Proteins co-purifying with Utp18-GFP versus free GFP from baker's yeast cells

Utp18-GFP and free GFP were isolated on GFP-Trap beads from lysates of Saccharomyces cerevisiae grown on lactate. These cells carried an empty vector and did not express the import-blocking reporter. Utp18 is a WD-repeat subunit of the UTP-B module of the small-subunit processome, the nucleolar 90S particle that processes pre-rRNA for the small ribosomal subunit.

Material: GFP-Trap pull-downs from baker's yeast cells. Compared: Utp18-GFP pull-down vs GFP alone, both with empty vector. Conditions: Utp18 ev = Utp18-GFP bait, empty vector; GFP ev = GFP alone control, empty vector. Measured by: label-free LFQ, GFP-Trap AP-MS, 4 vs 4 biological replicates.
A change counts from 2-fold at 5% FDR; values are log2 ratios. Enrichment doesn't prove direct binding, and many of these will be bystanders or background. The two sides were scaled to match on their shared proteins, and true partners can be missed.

Of 956 proteins tested, 108 were enriched.

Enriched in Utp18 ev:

| symbol | protein name | log2 fold change |
| --- | --- | --- |
| CKA2 | Casein kinase II subunit alpha' | +8.9 |
| BMS1 | Ribosome biogenesis protein BMS1 | +7.0 |
| BFR2 | Protein BFR2 | +6.5 |
| SOF1 | Protein SOF1 | +6.4 |
| UTP22 | U3 small nucleolar RNA-associated protein 22 | +5.9 |
| KRE33 | RNA cytidine acetyltransferase | +5.5 |
| NOP14 | Nucleolar complex protein 14 | +5.2 |
| NAN1 | NET1-associated nuclear protein 1 | +5.1 |
| MPP10 | U3 small nucleolar RNA-associated protein MPP10 | +5.1 |
| PNO1 | Pre-rRNA-processing protein PNO1 | +5.0 |
| UTP7 | U3 small nucleolar RNA-associated protein 7 | +4.8 |
| RRP5 | rRNA biogenesis protein RRP5 | +4.6 |
| FCF2 | rRNA-processing protein FCF2 | +4.3 |
| IMP3 | U3 small nucleolar ribonucleoprotein protein IMP3 | +4.3 |
| HCA4 | ATP-dependent RNA helicase HCA4 | +4.1 |
| SAS10 | Something about silencing protein 10 | +4.1 |
| CDC48 | Cell division control protein 48 | +4.0 |
| RRP12 | Ribosomal RNA-processing protein 12 | +3.7 |
| YME2 | Mitochondrial escape protein 2 | +3.5 |
| BUD21 | U3 small nucleolar RNA-associated protein 16 | +3.3 |
| SHP1 | UBX domain-containing protein 1 | +3.3 |
| NOP4 | Nucleolar protein 4 | +2.3 |
| UTP14 | U3 small nucleolar RNA-associated protein 14 | +2.1 |
| MAK21 | Ribosome biogenesis protein MAK21 | +2.0 |
| LST8 | Target of rapamycin complex subunit LST8 | +2.0 |
| YMR295C | Uncharacterized protein YMR295C | +1.6 |
| BEM1 | Bud emergence protein 1 | +1.5 |
| NOP12 | Nucleolar protein 12 | +1.5 |
| EFG1 | rRNA-processing protein EFG1 | +1.5 |
| GPT2 | Glycerol-3-phosphate O-acyltransferase 2 | +1.4 |
| YRF1-6/YRF1-7/YRF1-3/… | Y' element ATP-dependent helicase protein 1 copy 6 | +1.4 |
| MAK5 | ATP-dependent RNA helicase MAK5 | +1.4 |
| LEU4 | 2-isopropylmalate synthase | +1.4 |
| MRH1 | Protein MRH1 | +1.3 |
| IML1 | Vacuolar membrane-associated protein IML1 | +1.2 |
| ARO1 | Pentafunctional AROM polypeptide | +1.2 |
| SSF1 | Ribosome biogenesis protein SSF1 | +1.2 |
| HHT1 | Histone H3 | +1.2 |
| NPR2 | Nitrogen permease regulator 2 | +1.2 |
| CAT8 | Regulatory protein CAT8 | +1.2 |
| RRP9 | Ribosomal RNA-processing protein 9 | +1.2 |
| SEH1 | Nucleoporin SEH1 | +1.1 |
| CIC1 | Proteasome-interacting protein CIC1 | +1.1 |
| BUD22 | Bud site selection protein 22 | +1.1 |
| HHF1 | Histone H4 | +1.1 |
| HAS1 | ATP-dependent RNA helicase HAS1 | +1.1 |
| GSC2 | 1,3-beta-glucan synthase component GSC2 | +1.1 |
| CHS2 | Chitin synthase 2 | +1.1 |
| RLP7 | Ribosome biogenesis protein RLP7 | +1.1 |
| RPS28A/RPS28B | Small ribosomal subunit protein eS28A | +1.1 |
| FMP10 | Uncharacterized mitochondrial membrane protein FMP10 | +1.1 |
| ALK1 | Serine/threonine-protein kinase Haspin homolog ALK1 | +1.1 |
| EBP2 | rRNA-processing protein EBP2 | +1.1 |
| NOP7 | Pescadillo homolog | +1.0 |
| MNN1 | Alpha-1,3-mannosyltransferase MNN1 | +1.0 |
| MPT5 | Suppressor protein MPT5 | +1.0 |
| RIM1 | Single-stranded DNA-binding protein RIM1, mitochondrial | +1.0 |

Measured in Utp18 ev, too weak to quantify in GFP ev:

| gene | protein name | replicates detected |
| --- | --- | --- |
| UTP18 | U3 small nucleolar RNA-associated protein 18 | 4/4 |
| UTP6 | U3 small nucleolar RNA-associated protein 6 | 4/4 |
| UTP21 | U3 small nucleolar RNA-associated protein 21 | 4/4 |
| CKB1 | Casein kinase II subunit beta | 4/4 |
| CKB2 | Casein kinase II subunit beta' | 4/4 |
| DIP2 | U3 small nucleolar RNA-associated protein 12 | 4/4 |
| UTP13 | U3 small nucleolar RNA-associated protein 13 | 4/4 |
| CKA1 | Casein kinase II subunit alpha | 4/4 |
| PWP2 | Periodic tryptophan protein 2 | 4/4 |
| UTP11 | U3 small nucleolar RNA-associated protein 11 | 4/4 |
| UTP10 | U3 small nucleolar RNA-associated protein 10 | 4/4 |
| UTP30 | Ribosome biogenesis protein UTP30 | 4/4 |
| IMP4 | U3 small nucleolar ribonucleoprotein protein IMP4 | 4/4 |
| RTT101 | Cullin-8 | 4/4 |
| ENP1 | Essential nuclear protein 1 | 4/4 |
| MMS1 | E3 ubiquitin-protein ligase linker protein MMS1 | 4/4 |
| NCE102 | Non-classical export protein 2 | 4/4 |
| UTP5 | U3 small nucleolar RNA-associated protein 5 | 4/4 |
| UTP9 | U3 small nucleolar RNA-associated protein 9 | 4/4 |
| UTP8 | U3 small nucleolar RNA-associated protein 8 | 4/4 |
| UTP15 | U3 small nucleolar RNA-associated protein 15 | 4/4 |
| RCL1 | rRNA processing protein RCL1 | 4/4 |
| ENP2 | Ribosome biogenesis protein ENP2 | 4/4 |
| CRT10 | Protein CRT10 | 4/4 |
| UTP4 | U3 small nucleolar RNA-associated protein 4 | 4/4 |
| NOC4 | Nucleolar complex protein 4 | 4/4 |
| ROK1 | ATP-dependent RNA helicase ROK1 | 4/4 |
| FCF1 | rRNA-processing protein FCF1 | 4/4 |
| RRP7 | Ribosomal RNA-processing protein 7 | 4/4 |
| KRR1 | KRR1 small subunit processome component | 4/4 |
| EMG1 | Ribosomal RNA small subunit methyltransferase NEP1 | 4/4 |
| RRT14 | Regulator of rDNA transcription protein 14 | 4/4 |
| UBR2 | E3 ubiquitin-protein ligase UBR2 | 4/4 |
| LCP5 | U3 small nucleolar ribonucleoprotein protein LCP5 | 4/4 |
| UTP20 | U3 small nucleolar RNA-associated protein 20 | 4/4 |
| FAF1 | Protein FAF1 | 4/4 |
| YOP1 | Protein YOP1 | 4/4 |
| CMD1 | Calmodulin | 4/4 |
| ESF2 | Pre-rRNA-processing protein ESF2 | 4/4 |
| HTZ1 | Histone H2A.Z | 4/4 |
| RPL37B | Large ribosomal subunit protein eL37B | 4/4 |
| MRPL17 | Large ribosomal subunit protein mL46 | 4/4 |
| ATM1 | Iron-sulfur clusters transporter ATM1, mitochondrial | 4/4 |
| VTC4 | Vacuolar transporter chaperone complex subunit 4 | 4/4 |
| ERB1 | Ribosome biogenesis protein ERB1 | 4/4 |
| NOP16 | Nucleolar protein 16 | 4/4 |
| POX1 | Acyl-coenzyme A oxidase | 4/4 |
| CWC24 | Pre-mRNA-splicing factor CWC24 | 4/4 |
| FMP27 | Protein FMP27, mitochondrial | 4/4 |
| MTC5 | Maintenance of telomere capping protein 5 | 4/4 |
| CCT3 | T-complex protein 1 subunit gamma | 4/4 |

Utp18 co-purifies with the other UTP-B subunits (Pwp2, Utp21, Utp13, Dip2/Utp12, Utp6) and with many other 90S components. All four casein kinase 2 subunits (Cka1, Cka2, Ckb1, Ckb2) are strongly enriched; CK2 is known to associate with the processome through the UTP-C module, which includes Utp22. Cdc48 and its cofactor Shp1 are also enriched.